RNA-binding protein FXR2 (Fxr2), Mus musculus (entries 1 to 161 of 322)

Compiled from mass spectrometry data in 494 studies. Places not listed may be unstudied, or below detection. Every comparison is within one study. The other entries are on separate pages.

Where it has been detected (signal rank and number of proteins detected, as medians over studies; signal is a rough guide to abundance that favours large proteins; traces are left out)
* B16 cells: no. 650 of 5600 (1 study)
* dorsal root ganglion: no. 910 of 7900 (3 studies, 740 to 1300)
* LLC cells: no. 800 of 5500 (1 study)
* cortical GFP-negative cells: no. 770 of 4700 (1 study)
* pancreatic epithelial cells: no. 830 of 5400 (1 study)
* NSC-34 cells: no. 910 of 6300 (1 study)
* kidney glomerulus: no. 1100 of 8800 (1 study)
* induced regulatory T cells: no. 780 of 3800 (1 study)
* posterior presomitic mesoderm: no. 1100 of 7400 (1 study)
* ovary: no. 1100 of 6900 (2 studies, 430 to 1700)
* cortical astrocytes: no. 1100 of 6500 (1 study)
* gastruloids: no. 970 of 5000 (1 study)
* anterior presomitic mesoderm: no. 1200 of 7500 (1 study)
* NCU10K cells: no. 820 of 3600 (1 study)
* somites: no. 1300 of 7500 (1 study)
* neocortex: no. 1000 of 5100 (1 study)
* embryo: no. 1100 of 5400 (2 studies, 500 to 1600)
* thalamus: no. 1400 of 8800 (1 study)
* mIMCD-3 cells: no. 1000 of 5100 (2 studies, 670 to 1400)
* MH22a cells: no. 1200 of 6300 (1 study)
* neuroblastoma tumor: no. 1400 of 8200 (2 studies, 1100 to 1700)
* thymus: no. 1400 of 7800 (3 studies, 940 to 2100)
* liver sinusoidal endothelial cells: no. 1200 of 6500 (1 study)
* retinal progenitor cells: no. 1100 of 4700 (1 study)
* Pfa1 cells: no. 1000 of 4100 (1 study)
* KP-1 cells: no. 980 of 3600 (1 study)
* late 1-cell embryo: no. 1200 of 5200 (2 studies, 920 to 1500)
* forebrain: no. 1400 of 7600 (1 study)
* kidney medullary cells: no. 1100 of 4200 (1 study)
* N9 microglia: no. 1300 of 6300 (1 study)
* spermatocytes: no. 1400 of 7000 (1 study)
* pancreatic cancer cells: no. 1400 of 7100 (1 study)
* forebrain excitatory neurons: no. 1200 of 4700 (1 study)
* oocytes: no. 780 of 2000 (7 studies, 460 to 2000)
* B16-F10 cells: no. 1500 of 7400 (1 study)
* muscle stem cells: no. 1400 of 5900 (2 studies, 1300 to 1400)
* MII oocytes: no. 1300 of 5200 (3 studies, 870 to 1400)
* C2C12 cells: no. 1400 of 6100 (2 studies, 1200 to 1600)
* CGR8 cells: no. 1400 of 6000 (1 study)
* head: no. 1400 of 5800 (1 study)
* testis: no. 1500 of 6600 (6 studies, 500 to 2500)
* E0771 cells: no. 1400 of 6000 (1 study)
* skeletal muscle: no. 1100 of 3800 (9 studies, middle half 860 to 2300)
* podocytes: no. 1400 of 5500 (2 studies, 1300 to 1400)
* full-grown oocytes: no. 1000 of 3200 (2 studies, 760 to 1300)
* fibroblasts: no. 1500 of 6400 (2 studies, 1100 to 1800)
* bEnd.3 cells: no. 1400 of 5300 (2 studies, 1200 to 1500)
* germinal vesicle oocytes: no. 1200 of 3800 (2 studies, 790 to 1500)
* BV-2 cells: no. 1500 of 6200 (3 studies, 1100 to 3500)
* gastrocnemius muscle: no. 1200 of 4100 (3 studies, 1100 to 3400)
* cultured hippocampal neurons: no. 1300 of 4400 (1 study)
* Neuro-2a cells: no. 1600 of 6900 (3 studies, 1100 to 2300)
* primary myoblasts: no. 1400 of 5000 (2 studies, 1300 to 1500)
* spermatogonia: no. 1500 of 5900 (2 studies, 1100 to 2000)
* ML-1 cells: no. 1700 of 7000 (1 study)
* lung tumor-derived cells: no. 880 of 1800 (1 study)
* embryonic stem cells: no. 1500 of 5000 (25 studies, middle half 1300 to 1800)
* cardiac endothelial cells: no. 980 of 2100 (1 study)
* right atrium: no. 1600 of 5500 (2 studies, 820 to 2400)
* dentate gyrus: no. 1500 of 4700 (1 study)
* round spermatids: no. 1700 of 6100 (2 studies, 1600 to 1800)
* hematopoietic progenitor cells: no. 1800 of 6600 (1 study)
* left atrium: no. 1600 of 5300 (2 studies, 800 to 2400)
* embryonic cerebral cortex: no. 1700 of 6200 (2 studies, 1700 to 1800)
* spinal cord neural stem cells: no. 1600 of 5400 (1 study)
* 1-cell embryo: no. 1000 of 2000 (2 studies, 970 to 1000)
* metaphase II oocytes: no. 920 of 1600 (1 study)
* mammary tumor cells: no. 1200 of 2700 (1 study)
* cortical neurons: no. 1800 of 5800 (6 studies, 1100 to 2500)
* embryonic fibroblasts: no. 1900 of 6400 (21 studies, middle half 1600 to 2100)
* liver endothelial cells: no. 1500 of 4100 (1 study)
* glomeruli: no. 2300 of 9700 (1 study)
* reticulocytes: no. 1200 of 2500 (1 study)
* late 2-cell embryo: no. 1700 of 5200 (2 studies, 1500 to 2000)
* intestinal crypts: no. 1500 of 4100 (1 study)
* CD8+ T cells: no. 2000 of 6700 (11 studies, middle half 1700 to 3700)
* NIH-3T3 cells: no. 1800 of 5700 (5 studies, 1400 to 2300)
* cortical neurons (Mus musculus with West Nile virus): no. 1700 of 4800 (1 study)
* T cells: no. 2000 of 6800 (2 studies, 1700 to 2400)
* cancer-associated fibroblasts: no. 1900 of 5500 (1 study)
* MIN6 cells: no. 1900 of 5600 (2 studies, 1200 to 2600)
* KPK cells: no. 1600 of 3700 (1 study)
* activated CD4+ T cells: no. 1800 of 4600 (2 studies, 1400 to 2100)
* pancreatic islets: no. 2200 of 7200 (4 studies, 1300 to 2500)
* 2-cell embryo: no. 1200 of 2200 (1 study)
* frontal cortex: no. 1900 of 5400 (2 studies, 1100 to 2700)
* glomerular endothelial cells: no. 1600 of 4000 (1 study)
* RAW264.7 cells: no. 1800 of 5100 (4 studies, 890 to 2500)
* pluripotent stem cells: no. 2200 of 7000 (1 study)
* neural stem cells: no. 1700 of 4000 (3 studies, 1700 to 1800)
* skin fibroblasts: no. 1900 of 5400 (1 study)
* cerebellum: no. 2000 of 5700 (8 studies, middle half 1500 to 3100)
* midbrain: no. 1900 of 5100 (1 study)
* diaphragm: no. 2100 of 6100 (1 study)
* tenocytes: no. 2100 of 6200 (1 study)
* Purkinje cells: no. 1400 of 2600 (1 study)
* CLU177 cells: no. 1700 of 4100 (1 study)
* blastocyst: no. 1800 of 4400 (3 studies, 1300 to 2500)
* leukemia stem cells: no. 2100 of 6100 (2 studies, 1400 to 2900)
* aorta: no. 1900 of 4600 (2 studies)
* embryo head: no. 2400 of 7400 (1 study)
* hepatoma cells: no. 2500 of 8600 (1 study)
* colon epithelium (Mus musculus with Citrobacter rodentium): no. 2200 of 6300 (1 study)
* lung tumor: no. 2000 of 5000 (2 studies, 880 to 3000)
* CT26 cells: no. 1300 of 2100 (1 study)
* MutuDC cells: no. 2300 of 6400 (1 study)
* muscle satellite cells: no. 1500 of 2700 (1 study)
* neural retina: no. 2200 of 6200 (2 studies, 1600 to 2900)
* lung adenocarcinoma cells: no. 2100 of 5500 (1 study)
* lung fibroblasts: no. 2400 of 7100 (1 study)
* mast cells: no. 2300 of 6600 (1 study)
* colon: no. 2600 of 8200 (4 studies, 1400 to 3600)
* mesangial cells: no. 1700 of 3500 (1 study)
* retina: no. 2000 of 4500 (9 studies, middle half 1400 to 2400)
* Hepa 1-6 cells: no. 2300 of 6100 (2 studies, 1700 to 3000)
* J774A.1 cells: no. 2300 of 5900 (1 study)
* glomerulus: no. 1900 of 4100 (4 studies, 760 to 2600)
* MEF cells: no. 2100 of 5100 (1 study)
* small intestine: no. 2500 of 6900 (1 study)
* spinal cord: no. 1800 of 3400 (4 studies, 1300 to 2600)
* IMG microglial cells: no. 2700 of 7700 (2 studies, 2500 to 2800)
* colon (Mus musculus with Citrobacter rodentium): no. 2100 of 4700 (1 study)
* small cell lung cancer cells: no. 2300 of 5700 (1 study)
* Th2 cells: no. 2600 of 7200 (2 studies, 2200 to 3000)
* brainstem: no. 2200 of 5000 (2 studies, 1100 to 3200)
* blood progenitor cells: no. 2800 of 8300 (1 study)
* spleen: no. 2800 of 7800 (8 studies, middle half 2500 to 3200)
* visceral adipose tissue: no. 2500 of 6300 (2 studies, 1000 to 4000)
* left ventricle: no. 2200 of 4800 (5 studies, 870 to 2800)
* C2C12 myotubes: no. 1900 of 3800 (3 studies, 1500 to 2100)
* heart left ventricle: no. 2200 of 4700 (2 studies, 1800 to 2500)
* large intestine: no. 2700 of 7300 (1 study)
* heart: no. 2200 of 4800 (15 studies, middle half 1700 to 2500)
* lung: no. 2500 of 6300 (14 studies, middle half 2200 to 3000)
* sciatic nerve: no. 2700 of 6700 (4 studies, 1700 to 3700)
* tail tendon: no. 1600 of 2300 (1 study)
* lymph node T cells: no. 2800 of 7000 (1 study)
* gonadal adipose tissue: no. 2600 of 6400 (1 study)
* BMA3.1A7 cells: no. 2500 of 5500 (1 study)
* AML12 cells: no. 2100 of 4100 (3 studies, 1600 to 2300)
* macrophages: no. 2400 of 5500 (2 studies, 2400 to 2600)
* striatum: no. 2500 of 5700 (7 studies, 1100 to 3100)
* hippocampus: no. 2400 of 5100 (24 studies, middle half 1900 to 3000)
* ventral tegmental area: no. 1900 of 3200 (1 study)
* subcutaneous adipose tissue: no. 2600 of 6200 (2 studies, 1300 to 3900)
* immortalized bone marrow-derived macrophages: no. 2300 of 4800 (4 studies, 2000 to 3200)
* spleen T cells: no. 1900 of 3300 (1 study)
* right ventricle: no. 2300 of 4900 (3 studies, 900 to 2600)
* thoracic aorta: no. 3000 of 7900 (1 study)
* cardiac outflow tract: no. 2600 of 6200 (1 study)
* tibialis anterior muscle: no. 1800 of 3000 (1 study)
* LM3 cells: no. 2500 of 5800 (1 study)
* calvarial osteoblasts: no. 2300 of 4800 (1 study)
* hippocampal CA pyramidal cell layer: no. 2100 of 3800 (1 study)
* lens: no. 1900 of 3200 (1 study)
* Ba/F3 cells: no. 2500 of 5300 (2 studies, 2200 to 2700)
* distal colon: no. 2600 of 6000 (1 study)
* brain: no. 2600 of 5800 (31 studies, middle half 2200 to 3300)
* Th17 cells: no. 2700 of 6000 (1 study)
* proximal colon: no. 2600 of 5900 (1 study)
* γδT17 cells: no. 2700 of 6100 (1 study)